soxZ, Sulfur oxidation protein (SoxZ) in Cupriavidus metallidurans

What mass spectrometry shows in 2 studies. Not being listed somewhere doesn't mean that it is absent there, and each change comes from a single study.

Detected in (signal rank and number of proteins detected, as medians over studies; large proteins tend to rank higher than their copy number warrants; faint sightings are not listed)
• cultured cells | rank 540 of 1900 (2 studies, 470 to 600)

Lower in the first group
• Cupriavidus metallidurans CH34 cells in mineral water | copper (24 h) vs untreated | 10x (n=3)
• Cupriavidus metallidurans CH34 cells in mineral water | copper (5 days) vs untreated | 11x (n=3)
• Cupriavidus metallidurans CH34 cells in mineral water | copper ions (2 days) vs untreated | 12x (n=3)
• Cupriavidus metallidurans CH34 cells in mineral water | copper ions (3 days) vs untreated | 21x (n=3)
• Cupriavidus metallidurans CH34 cells in mineral water | copper ions (4 days) vs untreated | 26x (n=3)